Homo sapiens Nuclear factor of activated T-cells, cytoplasmic 1 (NFATC1) [O95644]

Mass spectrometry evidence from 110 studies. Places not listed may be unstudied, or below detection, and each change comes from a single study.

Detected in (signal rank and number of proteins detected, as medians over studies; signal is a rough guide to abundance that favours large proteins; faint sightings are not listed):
  articular chondrocytes: no. 1400 of 7200 (1 study)
  Merkel cell carcinoma xenograft tumor (Homo sapiens with Mus musculus): no. 2700 of 11000 (1 study)
  LP-1 cells: no. 2300 of 8100 (1 study)
  chronic lymphocytic leukemia cells: no. 1700 of 3800 (3 studies, 1600 to 1800)
  CD4+ T cells: no. 2600 of 7700 (2 studies, 2000 to 3100)
  D283 Med cells: no. 2900 of 9600 (1 study)
  blood platelets: no. 2000 of 4100 (1 study)
  T-ALL cells: no. 3000 of 7500 (1 study)
  platelets: no. 2200 of 3600 (2 studies, 2100 to 2300)
  Burkitt lymphoma tumor: no. 2600 of 4900 (1 study)
  AML cells: no. 3000 of 5700 (1 study)
  soleus muscle: no. 3000 of 5800 (1 study)
  OCI-Ly1 cells: no. 3600 of 7900 (1 study)
  memory T cells: no. 3100 of 5500 (1 study)
  naive T cells: no. 3100 of 5400 (1 study)
  HEK293T cells: no. 3700 of 7700 (6 studies, 2800 to 6300)
  SEM cells: no. 3800 of 8100 (1 study)
  synovial membrane: no. 3600 of 7000 (1 study)
  Jurkat cells: no. 3800 of 7700 (1 study)
  MD55A3 cells: no. 3800 of 7700 (1 study)
  THP-1 cells: no. 3600 of 6400 (1 study)
  COR-L24 cells: no. 4100 of 8500 (1 study)
  CD4+CCR6+ T cells: no. 3200 of 5000 (1 study)
  K562 cells: no. 4100 of 7700 (6 studies, 1600 to 5200)
  CD34+ hematopoietic stem/progenitor cells: no. 3900 of 7000 (1 study)
  OPM-2 cells: no. 4300 of 8100 (1 study)
  KBM-7 cells: no. 4200 of 7500 (1 study)
  skin tumor: no. 3900 of 6500 (1 study)
  HUVEC: no. 4100 of 7300 (2 studies, 3600 to 4600)
  ML-2 cells: no. 3800 of 5800 (1 study)
  QBI-293 cells: no. 4100 of 7000 (1 study)
  Ramos cells: no. 4000 of 6600 (1 study)
  head and neck squamous cell carcinoma tumor: no. 4800 of 9200 (1 study)
  U2OS cells: no. 4400 of 7600 (5 studies, 1800 to 4900)
  HCT116 cells: no. 4600 of 8300 (4 studies, 880 to 5200)
  HAP1 cells: no. 4400 of 7200 (7 studies, 3900 to 5700)
  H460 cells: no. 4200 of 6500 (1 study)
  brain endothelial cells: no. 4700 of 8500 (1 study)
  PANC-1 cells: no. 4700 of 8200 (2 studies, 3800 to 5600)
  liver endothelial cells: no. 4800 of 8400 (1 study)
  giant cell tumor of bone cells: no. 4500 of 7000 (1 study)
  lentoid bodies: no. 4900 of 8700 (1 study)
  osteosarcoma cells: no. 4500 of 7100 (1 study)
  iPSC-derived cardiomyocytes: no. 5600 of 11000 (1 study)
  kidney endothelial cells: no. 4900 of 8500 (1 study)
  HT-29 cells: no. 4700 of 7500 (1 study)
  aortic endothelial cells: no. 5100 of 8600 (1 study)
  iPSC-derived endothelial cells: no. 4500 of 6700 (1 study)
  HMy2.C1R cells: no. 4900 of 7700 (1 study)
  HEK293 cells: no. 5300 of 9000 (5 studies, 1600 to 6200)
  bone marrow mesenchymal stem cells: no. 4700 of 7100 (1 study)
  endothelial colony forming cells: no. 5100 of 8300 (1 study)
  lung endothelial cells: no. 5200 of 8500 (1 study)
  blood outgrowth endothelial cells: no. 5200 of 8300 (1 study)
  cardiac endothelial cells: no. 5200 of 8400 (1 study)
  breast: no. 4900 of 7300 (1 study)
  MEL202 R625G-DEG cells: no. 5200 of 7900 (1 study)
  mobilized peripheral blood CD34+ cells: no. 5400 of 8300 (1 study)
  embryonic stem cells: no. 5000 of 7200 (1 study)
  LNCaP cells: no. 5700 of 8800 (1 study)
  ARPE-19 cells: no. 5600 of 8300 (1 study)
  TT cells: no. 5600 of 8100 (1 study)
  foreskin fibroblasts: no. 6000 of 9000 (1 study)
  iPSC-derived macrophages: no. 6300 of 9100 (1 study)
  NCI-H660 cells: no. 6500 of 9500 (1 study)
  SK-MEL-28 cells: no. 7300 of 11000 (1 study)

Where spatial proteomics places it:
  nucleus/chromatin: U2OS cells
  plasma membrane (UniProt gives cytoplasm and nucleus): HCC827 cells
  nucleus: HEK293 cells

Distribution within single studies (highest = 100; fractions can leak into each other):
  haematopoietic and lymphoid cancer cell lines 100, soft tissue cancer cell lines 39, bone cancer cell lines 39, skin cancer cell lines 37, down to autonomic ganglia cancer cell lines 7
  HCC1569 cells 100, LCC2 cells 62, MCF7 cells 53, BT-549 cells 41, down to HCC1954 cells 32
  HCC1143 cells 100, T47D cells 50, HCC38 cells 49, MCF7 cells 48, down to BT-20 cells 37
  P30-OHKUBO cells 100, LC4-1 cells 76, Kasumi-9 cells 66, TANOUE cells 47, down to MHH-CALL-4 cells 16
  COR-L24 cells 100, SU.86.86 cells 35, TT cells 32, KYSE-270 cells 9
  HUVEC 100, iPSC-derived endothelial cells 44, induced pluripotent stem cells 25
  fractions of neural stem cells: nucleus 100, cytosol 50, whole 50
  NOMO-1 cells 100, K562 cells 77, MOLM-16 cells 18

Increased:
  BRG1 knockout after 8 months vs early time point [human HCT116 colorectal cancer cells]: 1.6-fold (n=2)
  day 2 vs day 0 of neuronal differentiation [H9 human embryonic stem cells differentiating into induced neurons by NGN2 induction]: 1.5-fold (n=2)

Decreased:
  LPS (24 h) vs untreated [differentiated polarized monolayers of human ARPE-19 cells]: 1.9-fold (n=3)
  EBV infection (4 days) vs uninfected [primary B cells isolated from human peripheral blood and cultured]: 1.4-fold (n=3)
  EBV infection (7 days) vs uninfected [primary B cells isolated from human peripheral blood and cultured]: 1.3-fold (n=3)
  EBV infection (14 days) vs uninfected [primary B cells isolated from human peripheral blood and cultured]: 1.8-fold (n=3)
  EBV infection (28 days) vs uninfected [primary B cells isolated from human peripheral blood and cultured]: 2.5-fold (n=3)
  10 µM DUBTAC A1 (48 h) vs DMSO [human Huh7 cells]: 1.6-fold (n=3)
  day 12 vs day 0 of neuronal differentiation [H9 human embryonic stem cells differentiating into induced neurons by NGN2 induction]: 1.6-fold (n=2)
  day 14 of neuronal induction vs undifferentiated iPSCs [human iPSC-derived cells carrying doxycycline-inducible NGN2, cultured feeder-free]: quantified only in iPSC (n=3)
  doxycycline-induced CDS2 knockout vs DMSO vehicle [human OMM2.5 uveal melanoma cells expressing Cas9 with a doxycycline-inducible CDS2 sgRNA]: 1.5-fold (n=3)
  rosiglitazone vs DMSO (4 days) [in vitro differentiated human SGBS adipocytes]: 1.6-fold (n=4)
  10 µM TBBPS vs DMSO (4 days) [in vitro differentiated human SGBS adipocytes]: 3.1-fold (n=4)
  long-term endurance training vs untrained, in women [vastus lateralis skeletal muscle of adult women]: 1.4-fold (n=8)
  PMA-differentiated M0 macrophages vs undifferentiated THP-1 monocytes [PMA-differentiated human THP-1 macrophages vs human THP-1 cells]: 2.1-fold (n=3)
  H2O2 (60 min) vs untreated [chromatin fraction of human U2OS cells]: 2.5-fold (n=4)

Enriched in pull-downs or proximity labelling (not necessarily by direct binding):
  TCL1A antibody pull-down vs IgG isotype control [immunoprecipitates from human chronic lymphocytic leukemia cells vs immunoprecipitates from human B-cell lysates]: 3.7-fold (n=3)
  anti-p62 immunoprecipitation vs IgG control, tetrasomy 5 cells with bafilomycin A1 [immunoprecipitates from human HCT116 colon carcinoma cells]: quantified only in 5/4 p62 BafA1 (n=4)
  N-terminal BirA-PAX3-FOXO1 proximity labelling vs BirA alone [streptavidin pull-downs of biotinylated proteins from human HEK293T cells]: quantified only in N-BirA PAX3-FOXO1 (n=4)
  C-terminal BirA-PAX3-FOXO1 proximity labelling vs BirA alone [streptavidin pull-downs of biotinylated proteins from human HEK293T cells]: quantified only in C-BirA PAX3-FOXO1 (n=4)
  PSMA4-BirA* pull-down vs BirA* alone [streptavidin pull-downs from human HEK293T (Flp-In T-REx 293) cells with tetracycline-induced expression of the biotin ligase BirA*, grown with biotin]: 2.9-fold (n=4)
  wild-type TTP-APEX2 pull-down vs GFP-APEX2 control [streptavidin pull-downs of APEX2-labelled proteins from doxycycline-induced human HEK293T cells expressing APEX2 fusion constructs]: 2.9-fold (n=3)
  TTP zinc-finger mutant-APEX2 pull-down vs GFP-APEX2 control [streptavidin pull-downs of APEX2-labelled proteins from doxycycline-induced human HEK293T cells expressing APEX2 fusion constructs]: 2.4-fold (n=3)

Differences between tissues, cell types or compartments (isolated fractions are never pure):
  membrane/organelle fraction vs cytosol, resting cells [Homo sapiens CD4+ T cells]: 2.5-fold lower (n=3)
  HUVECs vs iPSCs [Homo sapiens]: 3.8-fold higher (n=3)
  nucleus vs whole cell input [human neural stem cells]: 2-fold higher (n=4)
  nucleus vs cytosol [human neural stem cells]: 2-fold higher (n=4)

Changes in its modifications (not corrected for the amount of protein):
  S233 phosphorylation (O95644): 30 min anti-IgM stimulation vs unstimulated, both with DMSO solvent [human BL-2 Burkitt lymphoma cells]: 1.4-fold higher (n=2)
  S233 phosphorylation (O95644): 10% serum (10 min) vs untreated [human BT-474 cells]: 3.9-fold higher (n=4)
  S233 phosphorylation (O95644): 10% serum (10 min) vs untreated [human cardiac myocytes (HCM) in culture]: 2.9-fold higher (n=4)
  S233 phosphorylation (O95644): activation for 6 h vs unstimulated [human Jurkat T cells]: 2.1-fold higher (n=3)
  S233 phosphorylation (O95644): activation for 18 h vs unstimulated [human Jurkat T cells]: 4.6-fold higher (n=3)
  S237 phosphorylation (O95644): 30 min anti-IgM stimulation vs unstimulated, both with DMSO solvent [human BL-2 Burkitt lymphoma cells]: 1.3-fold higher (n=2)
  S241 phosphorylation (O95644): 30 min anti-IgM stimulation vs unstimulated, both with DMSO solvent [human BL-2 Burkitt lymphoma cells]: 1.4-fold higher (n=2)
  S245 phosphorylation (O95644): glucagon vs vehicle [human hepatocellular carcinoma cells, phosphopeptide-enriched]: 5.2-fold higher (n=4)
  S245 phosphorylation (O95644): 10% serum (10 min) vs untreated [human ML-1 cells]: 44-fold higher (n=4)
  S257 phosphorylation (O95644): 30 min anti-IgM stimulation vs unstimulated, both with DMSO solvent [human BL-2 Burkitt lymphoma cells]: 1.5-fold higher (n=2)
  S261 phosphorylation (O95644): 30 min anti-IgM stimulation vs unstimulated, both with DMSO solvent [human BL-2 Burkitt lymphoma cells]: 1.5-fold higher (n=2)
  S261 phosphorylation (O95644): MRTX1257 (72 h) vs DMSO [human NCI-H358 lung cancer cells]: 1.4-fold higher (n=4)
  S269 phosphorylation (O95644): 30 min anti-IgM stimulation vs unstimulated, both with DMSO solvent [human BL-2 Burkitt lymphoma cells]: 1.4-fold higher (n=2)
  S282 phosphorylation (O95644): 10% serum (10 min) vs untreated [human MIA PaCa-2 cells]: 14-fold lower (n=4)
  S282 phosphorylation (O95644): additional 10% serum (10 min) vs untreated [human SU-DHL-4 cells]: 1.5-fold higher (n=4)
  S765 phosphorylation (O95644): 8 days vs 0 min of differentiation [human pluripotent stem cells differentiating into cerebral organoids]: 1.8-fold higher (n=4)
  S887 phosphorylation (O95644): 8 days vs 0 min of differentiation [human pluripotent stem cells differentiating into cerebral organoids]: 1.6-fold higher (n=4)
  T284 phosphorylation (O95644): additional 10% serum (10 min) vs untreated [human SU-DHL-4 cells]: 9.6-fold higher (n=4)